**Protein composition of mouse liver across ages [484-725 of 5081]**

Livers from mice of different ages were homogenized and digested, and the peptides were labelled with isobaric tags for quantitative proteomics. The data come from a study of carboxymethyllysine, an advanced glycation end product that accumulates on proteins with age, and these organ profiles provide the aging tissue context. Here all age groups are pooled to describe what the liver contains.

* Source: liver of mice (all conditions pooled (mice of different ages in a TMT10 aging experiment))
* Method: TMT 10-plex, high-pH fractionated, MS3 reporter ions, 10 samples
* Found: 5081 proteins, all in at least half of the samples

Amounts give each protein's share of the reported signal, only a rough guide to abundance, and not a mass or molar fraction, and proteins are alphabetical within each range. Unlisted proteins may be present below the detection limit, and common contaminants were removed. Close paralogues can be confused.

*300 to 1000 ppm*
Putative protein-lysine deacylase ABHD14B (Abhd14b); Acyl-CoA dehydrogenase family member 10 (Acad10); Acyl-CoA dehydrogenase family member 11 (Acad11); Acyl-coenzyme A thioesterase 13 (Acot13); Peroxisomal acyl-coenzyme A oxidase 2 (Acox2); Acyl-coenzyme A synthetase ACSM5, mitochondrial (Acsm5); Acetyl-coenzyme A synthetase, cytoplasmic (Acss2); Actin-related protein 3 (Actr3); Aflatoxin B1 aldehyde reductase member 2 (Akr7a2); Delta-aminolevulinic acid dehydratase (Alad); Succinate-semialdehyde dehydrogenase, mitochondrial (Aldh5a1); Alpha-methylacyl-CoA racemase (Amacr); Acidic leucine-rich nuclear phosphoprotein 32 family member A (Anp32a); Acidic leucine-rich nuclear phosphoprotein 32 family member B (Anp32b/Anp32a); Annexin A4 (Anxa4); ADP-ribosylation factor 4 (Arf4/Arf1/Arf2/…); Rho GDP-dissociation inhibitor 1 (Arhgdia); Actin-related protein 2/3 complex subunit 2 (Arpc2); Aspartate dehydrogenase domain-containing protein (Aspdh); Bifunctional purine biosynthesis protein ATIC (Atic); Copper transport protein ATOX1 (Atox1); Phospholipid-transporting ATPase 11C (Atp11c); ATP synthase F(1) complex subunit delta, mitochondrial (Atp5f1d); Bile acid-CoA:amino acid N-acyltransferase (Baat).
3'(2'),5'-bisphosphate nucleotidase 1 (Bpnt1); Calumenin (Calu); Cullin-associated NEDD8-dissociated protein 1 (Cand1); T-complex protein 1 subunit delta (Cct4); Carboxylesterase 1C (Ces1c/Ces1d); Acylcarnitine hydrolase (Ces2c); Pyrethroid hydrolase Ces2e (Ces2e); Clustered mitochondria protein homolog (Cluh); Citramalyl-CoA lyase, mitochondrial (Clybl); Carboxymethylenebutenolidase homolog (Cmbl); UMP-CMP kinase (Cmpk1); Coatomer subunit beta (Copb1); Coatomer subunit beta' (Copb2); Ubiquinone biosynthesis protein COQ9, mitochondrial (Coq9); Cytochrome c oxidase subunit 4 isoform 1, mitochondrial (Cox4i1); Cytochrome c oxidase subunit 7A2, mitochondrial (Cox7a2); Cytochrome c oxidase subunit 7C, mitochondrial (Cox7c); Catenin alpha-1 (Ctnna1); Cathepsin B (Ctsb); Cytochrome P450 2D10 (Cyp2d10); Cytochrome P450 3A13 (Cyp3a13); Cytochrome P450 7B1 (Cyp7b1); L-xylulose reductase (Dcxr); N(G),N(G)-dimethylarginine dimethylaminohydrolase 1 (Ddah1).
DNA damage-binding protein 1 (Ddb1); Dolichyl-diphosphooligosaccharide--protein glycosyltransferase 48 kDa subunit (Ddost); ATP-dependent RNA helicase DDX3Y (Ddx3y/Ddx3x); Probable ATP-dependent RNA helicase DDX5 (Ddx5); Peroxisomal 2,4-dienoyl-CoA reductase [(3E)-enoyl-CoA-producing] (Decr2); D-glutamate cyclase, mitochondrial (Dglucy); Dihydrofolate reductase (Dhfr); Dehydrogenase/reductase SDR family member 1 (Dhrs1); Dihydrolipoyllysine-residue acetyltransferase component of pyruvate dehydrogenase complex, mitochondrial (Dlat); DnaJ homolog subfamily A member 2 (Dnaja2); Dipeptidyl peptidase 3 (Dpp3); Delta(3,5)-Delta(2,4)-dienoyl-CoA isomerase, mitochondrial (Ech1); Ethylmalonyl-CoA decarboxylase (Echdc1); Enoyl-CoA hydratase domain-containing protein 3, mitochondrial (Echdc3); Enoyl-CoA delta isomerase 2 (Eci2); Early endosome antigen 1 (Eea1); Elongation factor 1-beta (Eef1b); Eukaryotic translation initiation factor 5A-1 (Eif5a); Ectonucleoside triphosphate diphosphohydrolase 5 (Entpd5); Ferrochelatase, mitochondrial (Fech); Fibrinogen alpha chain (Fga); Fibrinogen beta chain (Fgb); Fibrinogen gamma chain (Fgg); FGGY carbohydrate kinase domain-containing protein (Fggy).
Filamin-A (Flna); 1,4-alpha-glucan-branching enzyme (Gbe1); Vitamin D-binding protein (Gc); 2-amino-3-ketobutyrate coenzyme A ligase, mitochondrial (Gcat); Stalled ribosome sensor GCN1 (Gcn1); Rab GDP dissociation inhibitor alpha (Gdi1); Glyoxalase domain-containing protein 4 (Glod4); Glutaminase liver isoform, mitochondrial (Gls2); Glycine N-acyltransferase-like protein (Gm4952/Glyat); Bifunctional UDP-N-acetylglucosamine 2-epimerase/N-acetylmannosamine kinase (Gne); Eukaryotic peptide chain release factor GTP-binding subunit ERF3A (Gspt1); Glutathione synthetase (Gss); Glutathione S-transferase A4 (Gsta4); Glycogen [starch] synthase, liver (Gys2); Histone H1.0 (H1-0); Histone H3.3C (H3-5/H3c1); GDH/6PGL endoplasmic bifunctional protein (H6pd); Hydroxyacylglutathione hydrolase, mitochondrial (Hagh); Hepatoma-derived growth factor (Hdgf); 3-hydroxyisobutyrate dehydrogenase, mitochondrial (Hibadh); High mobility group protein B1 (Hmgb1); Heterogeneous nuclear ribonucleoprotein A3 (Hnrnpa3); Heterogeneous nuclear ribonucleoproteins C1/C2 (Hnrnpc); Heterogeneous nuclear ribonucleoprotein F (Hnrnpf).
Heterogeneous nuclear ribonucleoprotein M (Hnrnpm); Hypoxanthine-guanine phosphoribosyltransferase (Hprt1); Hemopexin (Hpx); 3 beta-hydroxysteroid dehydrogenase/Delta 5-->4-isomerase type 2 (Hsd3b2/Hsd3b3/Hsd3b5); NADPH-dependent 3-keto-steroid reductase Hsd3b5 (Hsd3b5); Hydroxysteroid dehydrogenase-like protein 2 (Hsdl2); Heat shock protein 105 kDa (Hsph1/Hspa4); Isoamyl acetate-hydrolyzing esterase 1 homolog (Iah1); Isoleucine--tRNA ligase, cytoplasmic (Iars1); Isocitrate dehydrogenase [NAD] subunit alpha, mitochondrial (Idh3a); Isopentenyl-diphosphate Delta-isomerase 1 (Idi1); Immunoglobulin heavy constant mu (Ighm); Interferon-inducible GTPase 1 (Iigp1); Ketohexokinase (Khk); Kynurenine--oxoglutarate transaminase 1 (Kyat1); Kynureninase (Kynu); LIM and SH3 domain protein 1 (Lasp1); Probable D-lactate dehydrogenase, mitochondrial (Ldhd); Protein ERGIC-53 (Lman1); Leucine-rich repeat-containing protein 59 (Lrrc59); Methylcrotonoyl-CoA carboxylase subunit alpha, mitochondrial (Mccc1); Methylcrotonoyl-CoA carboxylase beta chain, mitochondrial (Mccc2); Transport and Golgi organization protein 1 homolog (Mia3); 3-mercaptopyruvate sulfurtransferase (Mpst).
Moesin (Msn); Mitochondrial amidoxime-reducing component 1 (Mtarc1); Major urinary protein 3 (Mup3); Myosin light polypeptide 6 (Myl6); Unconventional myosin-Ib (Myo1b); Nicotinamide phosphoribosyltransferase (Nampt); N-acetyltransferase family 8 member 2 (Nat8f2); Cytochrome c oxidase subunit NDUFA4 (Ndufa4); NADH dehydrogenase [ubiquinone] 1 alpha subcomplex subunit 5 (Ndufa5); NADH dehydrogenase [ubiquinone] iron-sulfur protein 4, mitochondrial (Ndufs4); NADH dehydrogenase [ubiquinone] flavoprotein 1, mitochondrial (Ndufv1); Nucleoside diphosphate kinase A (Nme1); Nucleobindin-1 (Nucb1); Bifunctional phosphoribosylaminoimidazole carboxylase/phosphoribosylaminoimidazole succinocarboxamide synthetase (Paics); Programmed cell death 6-interacting protein (Pdcd6ip); Pyruvate dehydrogenase E1 component subunit alpha, somatic form, mitochondrial (Pdha1); Na(+)/H(+) exchange regulatory cofactor NHE-RF3 (Pdzk1); Phosphatidylethanolamine-binding protein 1 (Pebp1); Phytanoyl-CoA dioxygenase, peroxisomal (Phyh); Pyridoxal phosphate homeostasis protein (Plpbp); Inorganic pyrophosphatase 2, mitochondrial (Ppa2); Peptidyl-prolyl cis-trans isomerase D (Ppid); Serine/threonine-protein phosphatase 2A 65 kDa regulatory subunit A alpha isoform (Ppp2r1a/Ppp2r1b); Proline dehydrogenase 1, mitochondrial (Prodh).
Proteasome subunit alpha type-1 (Psma1); Proteasome subunit alpha type-3 (Psma3); Proteasome subunit alpha type-4 (Psma4); 26S proteasome regulatory subunit 4 (Psmc1); 26S proteasome regulatory subunit 6B (Psmc4); 26S proteasome regulatory subunit 10B (Psmc6); 26S proteasome non-ATPase regulatory subunit 2 (Psmd2); 26S proteasome non-ATPase regulatory subunit 3 (Psmd3); 26S proteasome non-ATPase regulatory subunit 6 (Psmd6); Ester hydrolase C11orf54 homolog (Q91V76); Ras-related protein Rab-14 (Rab14); Ras-related protein Rab-7a (Rab7a); Large ribosomal subunit protein uL5 (Rpl11); Large ribosomal subunit protein uL22 (Rpl17); Large ribosomal subunit protein eL21 (Rpl21); Large ribosomal subunit protein uL14 (Rpl23); Large ribosomal subunit protein uL24 (Rpl26); Large ribosomal subunit protein eL42 (Rpl36a); Large ribosomal subunit protein uL6 (Rpl9); Small ribosomal subunit protein uS8 (Rps15a); Small ribosomal subunit protein uS9 (Rps16); Small ribosomal subunit protein uS12 (Rps23); Small ribosomal subunit protein uS7 (Rps5); RNA-splicing ligase RtcB homolog (Rtcb).
Acyl-CoA desaturase 1 (Scd1); Retinoid-inducible serine carboxypeptidase (Scpep1); Protein transport protein Sec23A (Sec23a); Protein transport protein Sec61 subunit alpha isoform 1 (Sec61a1); Alpha-1-antitrypsin 1-2 (Serpina1b/Serpina1e/Serpina1d); Tricarboxylate transport protein, mitochondrial (Slc25a1); Mitochondrial dicarboxylate carrier (Slc25a10); Solute carrier family 25 member 3 (Slc25a3); Sepiapterin reductase (Spr); Sulfide:quinone oxidoreductase, mitochondrial (Sqor); Hsc70-interacting protein (St13); Sulfotransferase 1A1 (Sult1a1); Threonine synthase-like 2 (Thnsl2); Thiopurine S-methyltransferase (Tpmt); Tripeptidyl-peptidase 2 (Tpp2); Tetratricopeptide repeat protein 38 (Ttc38); Thioredoxin domain-containing protein 5 (Txndc5); UDP-glucose:glycoprotein glucosyltransferase 1 (Uggt1); UDP-glucuronosyltransferase 3A2 (Ugt3a2/Ugt3a1); Cytochrome b-c1 complex subunit Rieske, mitochondrial (Uqcrfs1); Ubiquitin carboxyl-terminal hydrolase 5 (Usp5); Valine--tRNA ligase (Vars1); Xylulose kinase (Xylb); 14-3-3 protein beta/alpha (Ywhab).
14-3-3 protein theta (Ywhaq).

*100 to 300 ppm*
ATP-binding cassette sub-family E member 1 (Abce1); Isobutyryl-CoA dehydrogenase, mitochondrial (Acad8); Short/branched chain specific acyl-CoA dehydrogenase, mitochondrial (Acadsb); Acyl-coenzyme A synthetase ACSM3, mitochondrial (Acsm3); Alpha-actinin-1 (Actn1); Coatomer subunit delta (Arcn1); ATPase family AAA domain-containing protein 3A (Atad3a); Atlastin-3 (Atl3); Cytochrome c oxidase subunit 5A, mitochondrial (Cox5a); Cytochrome c1, heme protein, mitochondrial (Cyc1); Cytochrome P450 4A12A (Cyp4a12a); Lanosterol 14-alpha demethylase (Cyp51a1); D-dopachrome decarboxylase (Ddt); ATP-dependent RNA helicase A (Dhx9); DnaJ homolog subfamily C member 3 (Dnajc3); Aspartyl aminopeptidase (Dnpep); Dipeptidyl peptidase 4 (Dpp4); Enoyl-CoA hydratase domain-containing protein 2, mitochondrial (Echdc2); Eukaryotic translation initiation factor 3 subunit L (Eif3l); Phenylalanine--tRNA ligase beta subunit (Farsb); Galactokinase (Galk1); Glycerol-3-phosphate dehydrogenase, mitochondrial (Gpd2).
Glutathione S-transferase Mu 3 (Gstm3); Haptoglobin (Hp); 17-beta-hydroxysteroid dehydrogenase 13 (Hsd17b13); Isoleucine--tRNA ligase, mitochondrial (Iars2); Isochorismatase domain-containing protein 1 (Isoc1); Lysine--tRNA ligase (Kars1); NAD kinase 2, mitochondrial (Nadk2); Acyl carrier protein, mitochondrial (Ndufab1); Non-POU domain-containing octamer-binding protein (Nono); Obg-like ATPase 1 (Ola1); Phosphomannomutase 2 (Pmm2); Serum paraoxonase/lactonase 3 (Pon3); Proteasome subunit alpha type-5 (Psma5); 26S proteasome non-ATPase regulatory subunit 12 (Psmd12); N-acetyltaurine hydrolase (Pter); Ras-related protein Rab-10 (Rab10/Rab1a/Rab3a/…); Ras-related protein Rab-11B (Rab11b/Rab11a); GTP-binding nuclear protein Ran (Ran); Large ribosomal subunit protein eL30 (Rpl30); Large ribosomal subunit protein P1 (Rplp1); U5 small nuclear ribonucleoprotein 200 kDa helicase (Snrnp200); Lupus La protein homolog (Ssb).
START domain-containing protein 10 (Stard10); Sulfite oxidase, mitochondrial (Suox); Tropomyosin alpha-1 chain (Tpm1); Tetratricopeptide repeat protein 39C (Ttc39c); Ubiquitin-conjugating enzyme E2 N (Ube2n).